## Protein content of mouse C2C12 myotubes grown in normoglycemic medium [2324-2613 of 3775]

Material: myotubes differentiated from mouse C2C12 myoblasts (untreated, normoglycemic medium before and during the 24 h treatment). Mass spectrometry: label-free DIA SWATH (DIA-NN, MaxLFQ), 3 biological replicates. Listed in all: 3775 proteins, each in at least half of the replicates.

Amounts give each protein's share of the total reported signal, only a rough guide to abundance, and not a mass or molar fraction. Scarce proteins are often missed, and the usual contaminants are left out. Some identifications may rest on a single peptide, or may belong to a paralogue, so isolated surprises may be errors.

Trappc4: 70 ppm; Selenom: 70 ppm; Adck1: 70 ppm; Mtnd1: 70 ppm; Snrpb2: 70 ppm; Ndufb9: 70 ppm; Scamp3: 70 ppm; Acy1: 70 ppm; Lmod1: 70 ppm; Rhog: 70 ppm; Actr1b: 70 ppm; Mtx1: 70 ppm; Tbl1x: 70 ppm; Steap3: 70 ppm; Hmox1: 70 ppm; Jph2: 70 ppm; Synpo: 70 ppm; Exoc2: 69 ppm; Hars2: 69 ppm.
Wdr5: 69 ppm; Ubxn1: 69 ppm; Arhgef28: 69 ppm; Prpsap1: 69 ppm; Cpox: 69 ppm; Pign: 69 ppm; Pcyox1l: 69 ppm; Mecr: 69 ppm; Cwf19l2: 69 ppm; Prpf3: 69 ppm; Nras: 69 ppm; Lama5: 69 ppm; Cmpk2: 69 ppm; Supt6h: 69 ppm; Pcbd2: 69 ppm; Cluh: 69 ppm; Als2cl: 69 ppm; Bbs4: 69 ppm; Wdr61: 69 ppm.
Asl: 69 ppm; Swap70: 69 ppm; Ppp2r5c: 69 ppm; Agfg1: 69 ppm; Tatdn1: 69 ppm, seen in 2 of 3; Ppm1b: 69 ppm; Dhcr7: 68 ppm; Ttc39b: 68 ppm; Erap1: 68 ppm; Isoc2a: 68 ppm; Nop2: 68 ppm; Ube2d1: 68 ppm; Rfc4: 68 ppm; Hsbp1: 68 ppm; Irgq: 68 ppm; Psmb10: 68 ppm; Tcaf2: 68 ppm; Zw10: 68 ppm; Cap2: 68 ppm.
Ccdc134: 68 ppm; Tbc1d23: 68 ppm; Tubgcp2: 68 ppm; Tnfaip8: 68 ppm; Smc3: 67 ppm; Rab17: 67 ppm; Mtrex: 67 ppm; Psph: 67 ppm; Jpt2: 67 ppm; Creld1: 67 ppm; Cul1: 67 ppm; Scrib: 67 ppm; Jup: 67 ppm; Grwd1: 67 ppm; Col5a2: 67 ppm; Parp14: 67 ppm; Cog7: 67 ppm; Serhl: 67 ppm; Cyp1b1: 67 ppm.
Pla2g4a: 67 ppm; Pbk: 67 ppm; Tmem119: 67 ppm; H2-T23: 67 ppm; Cul4b: 67 ppm; Bak1: 67 ppm; Ubl4a: 67 ppm; Syne1: 67 ppm; Xrn2: 67 ppm; Hsd17b7: 67 ppm; Cmtr1: 67 ppm; Sdhc: 67 ppm; Tnnt1: 66 ppm; Dpm3: 66 ppm; Eri3: 66 ppm; Phf11: 66 ppm; Celf1: 66 ppm; Slc4a7: 66 ppm; Cnpy3: 66 ppm.
Trappc1: 66 ppm; Ankrd17: 66 ppm; Gatd1: 66 ppm; Cep70: 66 ppm; Mlkl: 66 ppm; Cdk5rap3: 66 ppm; Pon2: 66 ppm; Tspan5: 66 ppm; Slc7a5: 66 ppm; Tradd: 65 ppm; Sfxn1: 65 ppm; Nrap: 65 ppm; Nae1: 65 ppm; Tmlhe: 65 ppm; Fcgrt: 65 ppm; Agps: 65 ppm; Elp1: 65 ppm; Gatad2b: 65 ppm; Pigk: 65 ppm.
Abcf3: 65 ppm; Hsdl2: 65 ppm; Zc3h15: 65 ppm; Strn: 65 ppm; Rfc5: 65 ppm; Babam1: 65 ppm; Gbp2: 65 ppm; Edem3: 65 ppm; Mrpl9: 65 ppm; Luc7l3: 65 ppm; Vps35l: 65 ppm; Wrnip1: 65 ppm; Dctn4: 65 ppm; Naa25: 65 ppm; Syap1: 65 ppm; Epn2: 65 ppm; Ufl1: 65 ppm; Elp2: 65 ppm; Iscu: 65 ppm.
Exoc7: 65 ppm; Smc2: 65 ppm; Herc4: 65 ppm; Oasl1: 65 ppm; Rnps1: 65 ppm; Stk24: 64 ppm; Carmil2: 64 ppm; Arhgdib: 64 ppm; Nup88: 64 ppm; Chd4: 64 ppm; Faf1: 64 ppm; Ogfod1: 64 ppm; Ptpra: 64 ppm; Stim2: 64 ppm; Arfgap2: 64 ppm; Cdc123: 64 ppm; Ppig: 64 ppm; Pqbp1: 64 ppm; Pnkp: 64 ppm.
Smtn: 64 ppm; Mrpl4: 64 ppm; Col4a2: 64 ppm; Mia3: 64 ppm; Dtx3l: 64 ppm; Zpr1: 64 ppm; Acp2: 64 ppm; Lonp2: 64 ppm; Luc7l2: 64 ppm; Ndufv3: 64 ppm; Gnpnat1: 64 ppm; Nanp: 63 ppm; Hsdl1: 63 ppm; Casp7: 63 ppm; Dlg1: 63 ppm; Parp1: 63 ppm; Smarca4: 63 ppm; Hspa12b: 63 ppm; Tmem165: 63 ppm.
Sumf2: 63 ppm; Pxn: 63 ppm; Dus3l: 63 ppm; Cnot10: 63 ppm; Hint2: 63 ppm; Arhgap5: 63 ppm; Srrm1: 63 ppm; Lrrc8a: 63 ppm; Agpat1: 63 ppm; Ddx50: 62 ppm; Arhgef7: 62 ppm; Osgep: 62 ppm; Sf3b4: 62 ppm; Synj2bp: 62 ppm; Snrpc: 62 ppm; Nup98: 62 ppm; Ebf3: 62 ppm; Wdr26: 62 ppm; Fbln2: 62 ppm.
Mark2: 62 ppm; Mgat2: 62 ppm; Mob2: 62 ppm; Heatr3: 62 ppm; Msh6: 62 ppm; Nup43: 62 ppm; Dhps: 62 ppm; Ppt2: 62 ppm; Lrrc20: 62 ppm; Map4k4: 62 ppm; Slc66a3: 62 ppm; Nek9: 62 ppm; Fn3krp: 61 ppm; Ly6c1: 61 ppm; Ctbp2: 61 ppm; Gclm: 61 ppm; Cisd2: 61 ppm; Emg1: 61 ppm; Aak1: 61 ppm.
Gmppa: 61 ppm; Prkra: 61 ppm; Pde12: 61 ppm; Maged1: 61 ppm; Trip10: 61 ppm; Capn6: 61 ppm; Setd7: 61 ppm; Cirbp: 61 ppm; Ly75: 61 ppm; Rbm12: 61 ppm; Pitpnm1: 61 ppm; Lrrfip1: 61 ppm; Cct6b: 61 ppm; Tom1l2: 61 ppm; Arih1: 61 ppm; Iqgap2: 61 ppm; Letm1: 60 ppm; Uap1: 60 ppm; Rabac1: 60 ppm.
Gstt1: 60 ppm; Mtfr1l: 60 ppm; Srgap2: 60 ppm; Slc1a3: 60 ppm; Snta1: 60 ppm; Ilkap: 60 ppm; Ftl1: 60 ppm; Polr2b: 60 ppm; Ptgr2: 60 ppm; Fads3: 60 ppm; Ntf3: 60 ppm, seen in 2 of 3; Ubfd1: 60 ppm; Rragc: 60 ppm; Pip4p2: 60 ppm; Bola1: 60 ppm; F3: 59 ppm; Sigmar1: 59 ppm; Ubxn4: 59 ppm; Acap2: 59 ppm.
Llgl1: 59 ppm; Gnb4: 59 ppm; Rpa3: 59 ppm; Rfc2: 59 ppm; Dlgap4: 59 ppm; Adar: 59 ppm; Dcun1d1: 59 ppm; Lrrc40: 59 ppm; Apbb1ip: 59 ppm; Eef1a2: 59 ppm; Gsk3a: 59 ppm; Pla2g15: 59 ppm; Armc8: 59 ppm; Nxf1: 59 ppm; G3bp2: 59 ppm; Mmp14: 59 ppm; Lox: 59 ppm; Txndc9: 59 ppm; Brk1: 59 ppm.
Ncbp1: 59 ppm; Tbc1d8b: 59 ppm; Dhx29: 58 ppm; Epha2: 58 ppm; Rbms2: 58 ppm; Mtx2: 58 ppm; Hspa12a: 58 ppm; Rab5b: 58 ppm; Psmg3: 58 ppm; Txlna: 58 ppm; Cdc42ep1: 58 ppm; Epdr1: 58 ppm; Aida: 58 ppm; Stt3b: 58 ppm; Psme3ip1: 58 ppm; Crlf1: 58 ppm; Tbc1d1: 58 ppm; Yipf3: 58 ppm; Ppp1r18: 58 ppm.
Gbe1: 58 ppm; Rbbp4: 58 ppm; Setd3: 58 ppm; Lrch1: 58 ppm; Rela: 58 ppm.